Pseudomonas putida PP_3192 – YheO domain-containing protein

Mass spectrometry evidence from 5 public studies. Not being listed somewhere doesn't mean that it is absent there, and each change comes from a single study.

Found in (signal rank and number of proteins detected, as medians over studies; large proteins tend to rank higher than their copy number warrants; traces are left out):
cultured cells; #1600 of 2300 (4 studies, 1400 to 2400)

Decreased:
p-coumarate added to D-alanine and L-malate vs D-alanine and L-malate alone — engineered Pseudomonas putida KT2440 strain grown in M9 minimal medium — 2-fold (n=3)
CRISPRi PP_0368+PP_0751+PP_0813 vs control strain — Pseudomonas putida KT2440 CRISPRi strains engineered for isoprenol production — 1.9-fold (n=3)
CRISPRi PP_0751+PP_4191 vs control strain — Pseudomonas putida KT2440 CRISPRi strains engineered for isoprenol production — 5.4-fold (n=3)